Cluh (Clustered mitochondria protein homolog) in Mus musculus [Q5SW19] (entries 1 to 194 of 388)

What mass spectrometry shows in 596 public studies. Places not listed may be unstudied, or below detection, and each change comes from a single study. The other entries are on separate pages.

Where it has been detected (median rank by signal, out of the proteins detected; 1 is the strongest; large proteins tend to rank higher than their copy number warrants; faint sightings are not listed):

activated CD4+ T cells — rank 150 of 4600 (2 studies, 140 to 160)
N9 microglia — rank 240 of 6300 (1 study)
muscle satellite cells — rank 170 of 2700 (1 study)
spinal cord neural stem cells — rank 250 of 5400 (1 study)
B16-F10 cells — rank 370 of 7400 (1 study)
diaphragm — rank 420 of 6100 (1 study)
immortalized macrophages — rank 480 of 4900 (1 study)
E0771 cells — rank 560 of 6000 (1 study)
blood progenitor cells — rank 730 of 8300 (1 study)
osteoclasts — rank 530 of 3400 (1 study)
colon (Mus musculus with Citrobacter rodentium) — rank 650 of 4700 (1 study)
adipose tissue — rank 760 of 6500 (1 study)
right ventricle — rank 660 of 4800 (4 studies, 580 to 760)
cortical astrocytes — rank 770 of 6500 (1 study)
B16 cells — rank 710 of 5600 (1 study)
LLC cells — rank 710 of 5500 (1 study)
preCFU-E bone marrow progenitors — rank 640 of 4400 (1 study)
brown adipose tissue — rank 650 of 4300 (11 studies, middle half 480 to 890)
left atrium — rank 720 of 5300 (2 studies)
cardiac outflow tract — rank 790 of 6200 (1 study)
Pfa1 cells — rank 660 of 4100 (1 study)
Ba/F3 cells — rank 740 of 4900 (3 studies, 720 to 770)
MH22a cells — rank 840 of 6300 (1 study)
heart infarct border zone — rank 590 of 2900 (1 study)
right atrium — rank 810 of 5500 (2 studies, 710 to 920)
left ventricle — rank 760 of 4700 (6 studies, 620 to 1000)
gastruloids — rank 800 of 5000 (1 study)
activated B cells — rank 1000 of 7800 (2 studies, 690 to 1300)
gastric epithelial cells — rank 780 of 4400 (1 study)
somites — rank 1000 of 7500 (1 study)
hepatocytes — rank 740 of 3900 (5 studies, 420 to 3500)
cardiomyocytes — rank 500 of 1800 (3 studies, 440 to 880)
anterior presomitic mesoderm — rank 1000 of 7500 (1 study)
ileum — rank 940 of 6100 (1 study)
liver — rank 860 of 4800 (89 studies, middle half 520 to 1100)
Th2 cells — rank 1100 of 7200 (2 studies, 840 to 1300)
intestinal organoids — rank 860 of 4600 (3 studies, 700 to 1000)
IMG microglial cells — rank 1100 of 7700 (2 studies)
BV-2 cells — rank 1000 of 6000 (5 studies, 770 to 1500)
spermatogonia — rank 1000 of 5900 (2 studies, 780 to 1200)
neuroblastoma tumor — rank 1200 of 8200 (2 studies, 1100 to 1200)
fibroblasts — rank 1100 of 6400 (2 studies, 910 to 1200)
BMA3.1A7 cells — rank 1000 of 5500 (1 study)
posterior presomitic mesoderm — rank 1200 of 7400 (1 study)
muscle stem cells — rank 1200 of 6900 (1 study)
heart left ventricle — rank 710 of 2500 (6 studies, 450 to 810)
lymph node T cells — rank 1200 of 7000 (1 study)
colon crypt stem cells — rank 570 of 1600 (1 study)
embryo head — rank 1200 of 7400 (1 study)
embryonic stem cells — rank 1000 of 5000 (24 studies, middle half 830 to 1400)
heart — rank 880 of 3600 (33 studies, middle half 560 to 1100)
intestine — rank 1200 of 6000 (4 studies, 790 to 2600)
thalamus — rank 1400 of 8800 (1 study)
head — rank 1100 of 5800 (1 study)
NSC-34 cells — rank 1200 of 6300 (1 study)
proximal colon — rank 1100 of 5900 (1 study)
alveolar macrophages — rank 980 of 4000 (1 study)
Neuro-2a cells — rank 1300 of 6900 (3 studies, 860 to 1800)
cytotoxic T cells — rank 1300 of 6600 (5 studies, 1000 to 1600)
colon epithelial cells — rank 1200 of 5800 (4 studies, 510 to 1900)
spinal cord stem cell cultures — rank 1100 of 4900 (1 study)
KPK cells — rank 940 of 3700 (1 study)
astrocytes — rank 1300 of 6800 (2 studies, 1100 to 1500)
LM3 cells — rank 1200 of 5800 (1 study)
jejunum — rank 1200 of 5400 (3 studies, 730 to 1900)
CLU177 cells — rank 1000 of 4100 (1 study)
immortalized bone marrow-derived macrophages — rank 1100 of 4800 (4 studies, 540 to 2100)
lung tumor-derived cells — rank 680 of 1800 (1 study)
pre-B cells — rank 900 of 3100 (1 study)
distal colon — rank 1300 of 6000 (1 study)
kidney — rank 1200 of 5100 (25 studies, middle half 840 to 1300)
NIH-3T3 cells — rank 1100 of 4900 (7 studies, 480 to 2200)
CD8+ T cells — rank 1300 of 6700 (12 studies, middle half 1100 to 2100)
RAW264.7 cells — rank 1200 of 5100 (4 studies, 1100 to 1400)
NCU10K cells — rank 1000 of 3600 (1 study)
cancer-associated fibroblasts — rank 1300 of 5500 (1 study)
gonadal adipose tissue — rank 1400 of 6400 (1 study)
colon absorptive progenitor cells — rank 710 of 1600 (1 study)
embryonic fibroblasts — rank 1400 of 6400 (21 studies, middle half 950 to 1900)
pancreatic cancer organoids — rank 1300 of 5100 (1 study)
midbrain — rank 1300 of 5100 (1 study)
AML12 cells — rank 1200 of 4100 (3 studies, 1200 to 2200)
preMegE bone marrow progenitors — rank 1200 of 4200 (1 study)
rectus femoris muscle — rank 980 of 2700 (1 study)
epididymal white adipose tissue — rank 1400 of 5500 (4 studies, 1100 to 1800)
soleus muscle — rank 1300 of 4800 (5 studies, 740 to 1400)
kidney tubules — rank 1500 of 6100 (2 studies, 1400 to 1600)
subcutaneous adipose tissue — rank 1500 of 6200 (2 studies, 1000 to 2000)
subcutaneous white adipose tissue — rank 1500 of 6100 (3 studies, 1100 to 2200)
C2C12 cells — rank 1700 of 7200 (1 study)
MPC3 cells — rank 1000 of 2500 (1 study)
circle of Willis — rank 1300 of 4000 (1 study)
glomerulus — rank 1600 of 6100 (3 studies, 1200 to 3800)
cortical neurons (Mus musculus with West Nile virus) — rank 1400 of 4800 (1 study)
lung adenocarcinoma cells — rank 1500 of 5500 (1 study)
iKras PDAC cells — rank 1500 of 5100 (1 study)
dorsal root ganglion — rank 1800 of 7900 (3 studies, 830 to 1900)
AML cells — rank 1500 of 5600 (1 study)
MIN6 cells — rank 1900 of 8300 (1 study)
testis — rank 1700 of 7200 (5 studies, 1300 to 3200)
reprogrammed hepatocytes — rank 1300 of 3800 (1 study)
colon — rank 1300 of 3900 (9 studies, middle half 960 to 1500)
ovary — rank 1700 of 6900 (2 studies, 1100 to 2400)
paw skin — rank 1800 of 6900 (2 studies, 1100 to 2400)
neural progenitor cells — rank 1400 of 4600 (2 studies, 1400 to 1500)
primary hepatocytes — rank 1500 of 4900 (2 studies, 1100 to 1800)
pancreatic epithelial cells — rank 1600 of 5400 (1 study)
back skin — rank 1300 of 3600 (1 study)
spermatocytes — rank 1800 of 7000 (1 study)
primary myoblasts — rank 1500 of 5000 (2 studies, 1400 to 1600)
tibialis anterior muscle — rank 960 of 2000 (3 studies, 820 to 1200)
large intestine — rank 1900 of 7300 (1 study)
mIMCD-3 cells — rank 1600 of 5100 (2 studies, 1500 to 1600)
prefrontal cortex — rank 1600 of 5600 (4 studies, 1200 to 2200)
blastocyst — rank 1400 of 4300 (4 studies, 980 to 2300)
CGR8 cells — rank 1700 of 6000 (1 study)
Hepa 1-6 cells — rank 2000 of 7800 (1 study)
J774A.1 cells — rank 1700 of 5900 (1 study)
colon epithelium (Mus musculus with Citrobacter rodentium) — rank 1800 of 6300 (1 study)
T-cell blasts — rank 1400 of 4100 (1 study)
activated splenocytes — rank 1600 of 5000 (1 study)
Pfa1 embryonic fibroblasts — rank 980 of 1900 (1 study)
spleen — rank 2000 of 7500 (9 studies, middle half 1800 to 2100)
pluripotent stem cells — rank 1900 of 7000 (1 study)
podocytes — rank 2000 of 7400 (1 study)
quadriceps muscle — rank 1300 of 3100 (3 studies, 1100 to 1900)
cecum — rank 1500 of 4200 (1 study)
skeletal muscle — rank 1400 of 3600 (13 studies, middle half 920 to 1800)
intestinal crypts — rank 1400 of 3800 (2 studies, 970 to 1900)
small intestine epithelium — rank 1500 of 4200 (2 studies, 1300 to 1700)
RAW264.7 cells (Mus musculus with Streptococcus suis) — rank 1200 of 2800 (1 study)
small intestine — rank 1800 of 6000 (2 studies)
muscle — rank 1400 of 3500 (2 studies)
gastrocnemius muscle — rank 1500 of 3800 (4 studies, 710 to 1800)
cortical neurons — rank 1800 of 6000 (5 studies, 1600 to 3400)
fetal liver HSPCs — rank 1500 of 3800 (1 study)
Hoxb8-FL cells — rank 1200 of 2600 (1 study)
stomach — rank 2100 of 7700 (3 studies, 1800 to 2400)
MEF cells — rank 1700 of 5100 (1 study)
hippocampal neurons — rank 2100 of 7300 (2 studies, 1800 to 2400)
glomeruli — rank 2400 of 9700 (1 study)
visceral adipose tissue — rank 2000 of 6400 (2 studies, 1200 to 2800)
KP-1 cells — rank 1500 of 3600 (1 study)
neural stem cells — rank 2000 of 6500 (2 studies, 1700 to 2300)
kidney cortex — rank 1000 of 1700 (1 study)
Hoxb8 progenitor cells — rank 1700 of 4800 (1 study)
submandibular gland — rank 1600 of 3900 (1 study)
induced regulatory T cells — rank 1500 of 3800 (1 study)
spinal cord macrophages — rank 2300 of 8400 (1 study)
cortical cultures — rank 1700 of 4200 (1 study)
cerebral cortex — rank 2100 of 6700 (8 studies, middle half 1600 to 2600)
blood plasma — rank 990 of 1400 (2 studies, 290 to 1700)
preosteoclasts — rank 1900 of 5600 (1 study)
3T3-L1 adipocytes — rank 1200 of 2200 (1 study)
forebrain excitatory neurons — rank 1800 of 4700 (1 study)
tail tendon — rank 1300 of 2300 (1 study)
bEnd.3 cells — rank 1900 of 5300 (2 studies, 1700 to 2200)
thymus — rank 2400 of 7800 (3 studies, 2000 to 3000)
MutuDC cells — rank 2200 of 6400 (1 study)
intestinal epithelial cells — rank 2300 of 7300 (1 study)
pancreas — rank 2300 of 7400 (2 studies, 2100 to 2500)
bone marrow inflammatory monocytes — rank 2200 of 6700 (1 study)
T cells — rank 2200 of 6800 (2 studies, 2000 to 2500)
lung tumor — rank 2000 of 5000 (2 studies, 1900 to 2000)
hippocampal CA pyramidal cell layer — rank 1700 of 3800 (1 study)
pancreatic cancer cells — rank 2300 of 7100 (1 study)
lineage-negative bone marrow cells — rank 1800 of 4000 (1 study)
muscle-tendon junction — rank 1700 of 3400 (1 study)
round spermatids — rank 2200 of 6100 (2 studies, 2000 to 2500)
morula — rank 1900 of 4300 (2 studies, 1100 to 2600)
bone marrow — rank 2500 of 7600 (2 studies, 1900 to 3100)
cortical GFP-negative cells — rank 2000 of 4700 (1 study)
embryo — rank 2100 of 5400 (2 studies, 1200 to 3100)
monocytic MDSCs — rank 1300 of 1900 (1 study)
bone marrow-derived macrophages — rank 2300 of 6200 (7 studies, 1100 to 3800)
kidney medullary cells — rank 1900 of 4200 (1 study)
pericytes — rank 2100 of 5000 (1 study)
gonadal white adipocytes — rank 2600 of 7600 (1 study)
forearm bone — rank 2400 of 6400 (1 study)
kidney (Mus musculus with Mouse kidney parvovirus) — rank 1400 of 2100 (1 study)
B cells — rank 2500 of 6800 (2 studies, 1000 to 4000)
hypothalamus — rank 2400 of 6200 (6 studies, 1700 to 3200)
tenocytes — rank 2400 of 6200 (1 study)
triceps brachii muscle — rank 1400 of 2000 (1 study)
femur — rank 2400 of 6200 (1 study)
hematopoietic progenitor cells — rank 2500 of 6600 (1 study)
nucleus accumbens — rank 2300 of 5400 (1 study)
reticulocytes — rank 1400 of 2000 (1 study)
neocortex — rank 2200 of 5100 (1 study)
kidney glomerulus — rank 2900 of 8800 (1 study)
mini-oocytes — rank 2400 of 6000 (1 study)
brain — rank 2400 of 5800 (30 studies, middle half 2100 to 2900)
pelvis — rank 2500 of 6100 (1 study)
forebrain — rank 2800 of 7600 (1 study)